# Mus musculus Nts (Neurotensin/neuromedin N)

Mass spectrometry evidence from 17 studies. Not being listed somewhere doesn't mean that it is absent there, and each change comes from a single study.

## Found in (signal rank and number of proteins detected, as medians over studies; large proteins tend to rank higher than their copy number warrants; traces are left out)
hypothalamus	#2000 of 6300 (5 studies, 94 to 2500)
cerebrospinal fluid	#1200 of 2100 (2 studies)
intestine	#3500 of 7800 (2 studies, 3200 to 3900)
cecum	#2900 of 4200 (1 study)
small intestine	#4100 of 6900 (1 study)
brain	#4600 of 8300 (1 study)
proximal colon	#4000 of 5900 (1 study)
ileum	#4000 of 6100 (1 study)

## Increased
L3-5 dorsal root ganglia of 4-week-old male mice; spared nerve injury vs sham, 10 days after surgery: 2.7x (n=6)
L3-5 dorsal root ganglia of 12-week-old female mice; spared nerve injury vs sham, 10 days after surgery: 2.2x (n=6)
cultured dorsal root ganglion explants of adult wild-type mice; oxaliplatin (25 uM, 48 h) vs vehicle: 1.6x (n=4)
sciatic nerve of 12-week-old male mice; spared nerve injury vs sham surgery, 7 days after: quantified only in male 12w SNI d7 (n=6)
sciatic nerve of 4-week-old male mice; spared nerve injury vs sham surgery, 14 days after: 2.1x (n=6)

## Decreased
proximal colon of mice; treated vs untreated: 1.7x (n=8)

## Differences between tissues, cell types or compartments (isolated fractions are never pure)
Mus musculus; distal vs proximal colon epithelium: quantified only in proximal colon (n=4)